== Protein abundance in whole Drosophila melanogaster prepupae [1-326 of 6861] ==

Whole fruit fly prepupae were collected just after pupariation. They are the control genotype in a wCS background, without Lsp2 knockdown. At this stage the hexamerin storage proteins made by the larval fat body and released into the haemolymph are taken back into the fat body, where they serve as an amino acid reserve for metamorphosis.

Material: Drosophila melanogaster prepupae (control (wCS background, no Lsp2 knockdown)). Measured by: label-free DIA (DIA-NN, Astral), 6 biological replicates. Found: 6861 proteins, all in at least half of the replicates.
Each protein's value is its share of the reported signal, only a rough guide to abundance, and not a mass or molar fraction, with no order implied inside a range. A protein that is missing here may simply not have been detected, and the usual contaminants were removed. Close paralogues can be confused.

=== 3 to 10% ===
Larval serum protein 1 gamma chain (Lsp1gamma)

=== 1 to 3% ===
Actin-57B (Act57B)
Alcohol dehydrogenase (Adh)
Arginine kinase 1 (Argk1)
Uncharacterized protein, isoform D (Dmel\CG12983)
Fat-body protein 1 (Fbp1)
Larval cuticle protein 2 (Lcp2)
Larval cuticle protein 4 (Lcp4)
Larval serum protein 1 alpha chain (Lsp1alpha)
Larval serum protein 1 beta chain (Lsp1beta)
Larval serum protein 2 (Lsp2)
General odorant-binding protein 99b (Obp99b)

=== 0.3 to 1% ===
Fructose-bisphosphate aldolase (Ald1)
Tubulin alpha-2 chain (alphaTub85E)
Apolipophorins (apolpp)
ATP synthase subunit beta, mitochondrial (ATPsynbeta)
Tubulin beta-1 chain (betaTub56D)
ATP synthase subunit alpha, mitochondrial (blw)
Bent, isoform F (bt)
Cuticular protein 47Eg (Cpr47Eg)
Peptidyl-prolyl cis-trans isomerase (Cyp1)
Elongation factor 1-alpha 1 (eEF1alpha1)
Enolase (Eno)
Fatty acid binding protein, isoform B (fabp)
Fatty acid synthase (FASN1)
Fat body protein 2 (Fbp2)
Glyceraldehyde-3-phosphate dehydrogenase 2 (Gapdh2)
Glycogen phosphorylase (Glyp)
Histone H3 (His3)
Endoplasmic reticulum chaperone BiP (Hsc70-3)
Heat shock 70 kDa protein cognate 4 (Hsc70-4)
Heat shock protein 83 (Hsp83)
Isocitrate dehydrogenase (Idh)
Larval cuticle protein 9 (Lcp9)
Mf5 protein (Mf)
Myosin heavy chain, muscle (Mhc)
Myosin regulatory light chain 2 (Mlc2)
Neuropeptide-like 2 (Nplp2)
Protein disulfide-isomerase (Pdi)
Paramyosin, long form (Prm)
Pyruvate kinase (Pyk)
Large ribosomal subunit protein uL18 (RpL5)
Large ribosomal subunit protein uL10 (RpLP0)
Large ribosomal subunit protein P2 (RpLP2)
Small ribosomal subunit protein uS4 (RpS9)
ADP,ATP carrier protein (sesB)
Tropomyosin-1, isoforms 9A/A/B (Tm1)

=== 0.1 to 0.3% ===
14-3-3 protein epsilon (14-3-3epsilon)
14-3-3 protein zeta (14-3-3zeta)
Acyl-CoA binding protein 3, isoform A (Acbp3)
Acyl-CoA binding protein 5 (Acbp5)
ATP-citrate synthase (Acly)
Actin, larval muscle (Act79B)
Alpha-actinin, sarcomeric (Actn)
Aldehyde dehydrogenase (Aldh)
transketolase (anon-WO0118547.344)
Aldo-keto reductase 1B (Ar1)
ATP synthase subunit b, mitochondrial (ATPsynB)
ATP synthase-coupling factor 6, mitochondrial (ATPsynCF6)
ATP synthase subunit e, mitochondrial (ATPsynE)
Putative ATP synthase subunit f, mitochondrial (ATPsynF)
ATP synthase subunit (ATPsynG)
ATP synthase subunit O, mitochondrial (ATPsynO)
Bacchus (Bacc)
Probable methylmalonate-semialdehyde/malonate-semialdehyde dehydrogenase [acylating], mitochondrial (CG17896)
Ciboulot, isoform A (cib)
Cytochrome c oxidase subunit 4 (COX4)
Cytochrome c oxidase subunit 5A, mitochondrial (COX5A)
Cytochrome c oxidase subunit (COX6B)
Cuticular protein 47Ec (Cpr47Ec)
Cuticular protein 57A, isoform A (Cpr57A)
Cuticular protein 60D, isoform A (Cpr60D)
Cuticular protein 65Ax1 (Cpr65Ax1)
Cuticular protein 78E (Cpr78E)
Probable citrate synthase, mitochondrial (Cs1)
RE24635p (CT22515)
Probable cytochrome P450 28a5 (Cyp28a5)
Anon1A4 (Df31)
10 kDa heat shock protein, mitochondrial (Dmel\CG11267)
GH20802p (Dmel\CG2233)
Peptidyl-prolyl cis-trans isomerase (Dmel\CG2852)
Uncharacterized protein, isoform A (Dmel\CG31075)
GEO08217p1 (Dmel\CG31313)
LP04239p (Dmel\CG32249)
GH21596p (Dmel\CG5023)
Enoyl-CoA hydratase, mitochondrial (Echs1)
Probable elongation factor 1-beta (eEF1beta)
Elongation factor 1-gamma (eEF1gamma)
Eukaryotic translation elongation factor 2 (eEF2)
Eukaryotic initiation factor 4A (eIF4A)
Protein disulfide-isomerase (ERp60)
Alcohol dehydrogenase class-3 (Fdh)
Beta galactosidase, isoform B (Gal)
Glyceraldehyde-3-phosphate dehydrogenase 1 (Gapdh1)
Glutamate dehydrogenase, mitochondrial (Gdh)
Aspartate aminotransferase (Got2)
Heat shock protein 83 (Gp93)
Glycerol-3-phosphate dehydrogenase [NAD(+)], cytoplasmic (Gpdh1)
Glutathione S-transferase D1 (GstD1)
L-gulonate 3-dehydrogenase (Had1)
Histone H2B (His2B)
Histone H4 (His4)
Immune induced molecule 33, isoform A (IM33)
Larval cuticle protein 3 (Lcp3)
L-lactate dehydrogenase (Ldh)
Aconitate hydratase, mitochondrial (mAcon1)
Malate dehydrogenase (Mdh1)
Malate dehydrogenase, mitochondrial (Mdh2)
Malic enzyme (Men)
Myosin light chain alkali (Mlc1)
Muscle-specific protein 20 (Mp20)
Cytochrome c oxidase subunit 2 (mt:CoII)
Nascent polypeptide-associated complex subunit alpha (Nacalpha)
Odorant-binding protein 44a, isoform A (Obp44a)
6-phosphogluconate dehydrogenase, decarboxylating (Pgd)
Phosphoglycerate kinase (Pgk)
Phosphoglycerate mutase (Pglym78)
Voltage-dependent anion-selective channel (porin)
Peroxiredoxin 2 (Prx2)
Small ribosomal subunit protein RACK1 (Rack1)
Regucalcin, isoform D (regucalcin)
Large ribosomal subunit protein uL5 (RpL11)
Large ribosomal subunit protein uL11 (RpL12)
Large ribosomal subunit protein eL13 (RpL13)
Large ribosomal subunit protein uL13 (RpL13A)
Large ribosomal subunit protein eL14 (RpL14)
Large ribosomal subunit protein eL20 (RpL18A)
60S ribosomal protein L21 (RpL21)
FI01658p (RpL23A)
60S ribosomal protein L27 (RpL27)
Large ribosomal subunit protein eL28 (RpL28)
Large ribosomal subunit protein uL3 (RpL3)
Large ribosomal subunit protein eL33 (RpL35A)
Large ribosomal subunit protein eL36 (RpL36)
Large ribosomal subunit protein uL4 (RpL4)
Large ribosomal subunit protein eL6 (RpL6)
Large ribosomal subunit protein uL30 (RpL7)
Large ribosomal subunit protein uL2 (RpL8)
Large ribosomal subunit protein P1 (RpLP1)
Small ribosomal subunit protein uS15 (RpS13)
Small ribosomal subunit protein uS8A (RpS15Aa)
Small ribosomal subunit protein uS9 (RpS16)
Small ribosomal subunit protein eS19A (RpS19a)
Small ribosomal subunit protein uS10 (RpS20)
Small ribosomal subunit protein uS12 (RpS23)
40S ribosomal protein S27 (RpS27)
Small ribosomal subunit protein uS3 (RpS3)
Small ribosomal subunit protein eS1 (RpS3A)
Small ribosomal subunit protein eS4 (RpS4)
Small ribosomal subunit protein eS7 (RpS7)
Small ribosomal subunit protein eS8 (RpS8)
RH49330p (Sccpdh2)
Calcium-transporting ATPase sarcoplasmic/endoplasmic reticulum type (SERCA)
Sallimus, isoform Q (sls)
Small ubiquitin-related modifier (Sumo)
Translationally-controlled tumor protein homolog (Tctp)
Tropomyosin-2 (Tm2)
Triosephosphate isomerase (Tpi)
Trehalose 6-phosphate phosphatase (Tppl)
Cofilin/actin-depolymerizing factor homolog (tsr)
Troponin T, skeletal muscle (up)
V-type proton ATPase subunit E (Vha26)
V-type proton ATPase subunit B (Vha55)
V-type proton ATPase catalytic subunit A isoform 2 (Vha68-2)
Troponin I (wupA)

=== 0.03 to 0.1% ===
HL08109p (Acaa)
Acyl-CoA binding protein 4 (Acbp4)
Acyl-CoA binding protein 6, isoform A (Acbp6)
Acetyl-CoA carboxylase, isoform A (ACC)
Acetyl-coenzyme A synthetase (AcCoAS)
Medium-chain acyl-CoA ligase ACSF2, mitochondrial (Acsf2)
Adenosylhomocysteinase (Ahcy)
Adenosylhomocysteinase-like 1 (AhcyL1)
Spectrin alpha chain (alpha-Spec)
Tubulin alpha-1 chain (alphaTub84B/alphaTub84D)
Angiotensin-converting enzyme (Ance-4)
Acetyl-CoA hydrolase (anon-WO0153538.36)
LD47970p (anon-WO0172774.58)
Annexin B9 (AnxB9)
BcDNA.GH10614 (Ar3)
Argininosuccinate lyase, isoform B (Argl)
Actin-related protein 2/3 complex subunit (Arpc1)
Sodium/potassium-transporting ATPase subunit alpha (Atpalpha)
ATP synthase subunit d, mitochondrial (ATPsynD)
ATP synthase, delta subunit, isoform A (ATPsyndelta)
ATP synthase subunit gamma, mitochondrial (ATPsyngamma)
GEO09033p1 (BcDNA:LP01642)
ATP synthase F1 subunit epsilon (BcDNA:RE33866)
Uncharacterized protein, isoform A (BEST:CK00496)
Bifunctional purine biosynthesis protein ATIC (BEST:GH11240)
Tubulin beta chain (betaTub97EF)
Transcription factor BTF3 (bic)
Protein disulfide-isomerase A6 homolog (CaBP1)
Calreticulin (Calr)
Calmodulin (Cam)
Adenylyl cyclase-associated protein (capt)
Catalase (Cat)
Cathepsin D (cathD)
LP18071p (CG15347-RB)
Uncharacterized protein CG45076 (CG45076)
Uncharacterized protein CG45078 (CG45078)
Cheerio, isoform M (cher)
Carnosine dipeptidase 2, isoform A (Cndp2)
cystathionine gamma-lyase (Cth)
RH39096p (CtsK2)
Cyclope, isoform A (cype)
Cytochrome c-2 (Cyt-c-p)
Cytochrome c1, isoform A (Cyt-c1)
Dihydropteridine reductase (Dhpr)
Dihydrolipoyllysine-residue succinyltransferase component of 2-oxoglutarate dehydrogenase complex, mitochondrial (Dlst)
Endoplasmic reticulum transmembrane protein (Dmel\CG13887)
Uncharacterized protein, isoform C (Dmel\CG15308)
Regulatory protein zeste (Dmel\CG3548)
Uncharacterized protein, isoform A (Dmel\CG44245)
MIP26555p1 (Dmel\CG5958)
Coactosin-like protein (Dmel\CG6891)
GH26015p (Dmel\CG8888)
LP05310p (Dmel\CG9021)
Glyoxylate reductase/hydroxypyruvate reductase (Dmel\CG9331)
Dodeca-satellite-binding protein 1, isoform A (Dp1)
Dipeptidyl peptidase 3 (DppIII)
Probable elongation factor 1-delta (eEF1delta)
Eukaryotic translation initiation factor 2 subunit 1 (eIF2alpha)
Eukaryotic translation initiation factor 3 subunit A (eIF3a)
Electron transfer flavoprotein subunit beta (Etfb)
Peptidyl-prolyl cis-trans isomerase Fkbp12 (Fkbp12)
fumarate hydratase (Fum1)
Rab GDP dissociation inhibitor (Gdi)
Short/branched chain specific acyl-CoA dehydrogenase, mitochondrial (GH07925p)
Glutamine synthetase 1, mitochondrial (Gs1)
Glutamine synthetase 2 cytoplasmic (Gs2)
Glutathione S transferase E12, isoform A (GstE12)
Glutathione S-transferase S1 (GstS1)
Glutathione peroxidase (Gtpx)
Histone H2A.v (His2Av)
Hsc70Cb, isoform G (Hsp110)
Heat shock protein 23 (Hsp23)
Heat shock protein 60A (Hsp60A)
Heat shock protein 68 (Hsp68)
RE23625p (HspB8)
Chitinase-like protein Idgf4 (Idgf4)
Imaginal disk growth factor 6 (Idgf6)
Probable isocitrate dehydrogenase [NAD] subunit alpha, mitochondrial (Idh3a)
Isocitric dehydrogenase subunit beta (Idh3b)
Iron regulatory protein 1B (Irp-1B)
PRA1 family protein (Jwa)
Protein lethal(2)essential for life (l(2)efl)
Lamin-C (LamC)
Cuticle protein DCP2 (Lcp65Ac)
Nucleoprotein TPR (Mgtor)
Muscle LIM protein 1 (Mlp60A)
peptidylprolyl isomerase (Moca-cyp)
Moesin/ezrin/radixin homolog 1 (Moe)
Phosphate carrier protein, mitochondrial (Mpcp1)
Phosphate carrier protein, mitochondrial (Mpcp2)
Large ribosomal subunit protein bL32m (mRpL32)
D-Importin 7/RanBP7 (msk)
dihydrolipoyllysine-residue acetyltransferase (muc)
NADH dehydrogenase [ubiquinone] 1 alpha subcomplex subunit 9, mitochondrial (ND-39)
GEO09626p1 (ND-MLRQ)
Nucleoplasmin-like protein (Nlp)
Inorganic pyrophosphatase (Nurf-38)
GEO07581p1 (Obp83g)
GEO07291p1 (Obp99c)
2-oxoglutarate dehydrogenase, mitochondrial (Ogdh)
Bifunctional phosphoribosylaminoimidazole carboxylase/phosphoribosylaminoimidazole succinocarboxamide synthetase (Paics)
EH domain containing protein (Past1)
Pyruvate carboxylase (Pcb)
Pyruvate dehydrogenase E1 component subunit beta, mitochondrial (Pdhb)
Phosphoglucomutase 1 (Pgm1)
tyrosinase (PPO1)
Phenoloxidase 2 (PPO2)
Proteasome subunit alpha type-3 (Prosalpha7)
Pre-mRNA-processing factor 19 (Prp19)
Thioredoxin-dependent peroxide reductase, mitochondrial (Prx3)
Peroxiredoxin-5 (Prx5)
Rab11 (Rab11)
Receptor expression-enhancing protein (ReepB)
Rho GDP-dissociation inhibitor 3 (RhoGDI)
Reduction of Rh1, isoform A (roh)
Large ribosomal subunit protein uL1 (RpL10Ab)
Large ribosomal subunit protein eL18 (RpL18)
Large ribosomal subunit protein uL24 (RpL26)
Large ribosomal subunit protein uL15 (RpL27A)
Large ribosomal subunit protein eL32 (RpL32)
Large ribosomal subunit protein eL34 (RpL34a)
Large ribosomal subunit protein eL8 (RpL7A)
Large ribosomal subunit protein uL6 (RpL9)
Probable 26S proteasome non-ATPase regulatory subunit 3 (Rpn3)
Small ribosomal subunit protein eS10B (RpS10b)
Small ribosomal subunit protein eS12 (RpS12)
Small ribosomal subunit protein uS11A (RpS14a/RpS14b)
Small ribosomal subunit protein uS19 (RpS15)
Small ribosomal subunit protein uS13 (RpS18)
Small ribosomal subunit protein uS5 (RpS2)
Small ribosomal subunit protein eS25 (RpS25)
Small ribosomal subunit protein eS26 (RpS26)
Small ribosomal subunit protein eS28 (RpS28b)
Small ribosomal subunit protein eS6 (RpS6)
26S proteasome regulatory subunit 7 (Rpt1)
26S proteasome regulatory subunit 4 (Rpt2)
Reticulon-like protein (Rtnl1)
Succinate--CoA ligase [ADP/GDP-forming] subunit alpha, mitochondrial (Scsalpha1)
Succinate--CoA ligase (ScsbetaA)
3-hydroxyacyl-CoA dehydrogenase type-2 (scu)
DSec61alpha (Sec61alpha)
DnaJ homolog shv (shv)
HL04814p (slf)
Translocon-associated protein subunit beta (SsRbeta)
Small ribosomal subunit protein uS2 (sta)
Carboxypeptidase D (svr)
Probable transaldolase (Taldo)
Translocon-associated protein subunit delta (Tapdelta)
Transitional endoplasmic reticulum ATPase TER94 (TER94)
AT01533p (Tmem214)
Protein Turandot A (TotA)
tryptophan--tRNA ligase (TrpRS)
Transferrin (Tsf1)
Staphylococcal nuclease domain-containing protein 1 (Tudor-SN)
UTP--glucose-1-phosphate uridylyltransferase (UGP)
RutC family protein UK114 (UK114)
Mitochondrial-processing peptidase subunit beta (UQCR-C1)
AT02348p (UQCR-C2)
V-type proton ATPase subunit D 1 (Vha36-1)
V-type proton ATPase subunit C (Vha44)
GH19182p (Zasp66)

The larval serum protein 1 chains, Lsp2 and fat-body protein 1 rank among the most abundant proteins. This matches the storage-protein uptake that fat-body protein 1 helps mediate at this stage. Larval cuticle proteins Lcp2, Lcp4 and Lcp9 are also high, since the puparium forms from the larval cuticle.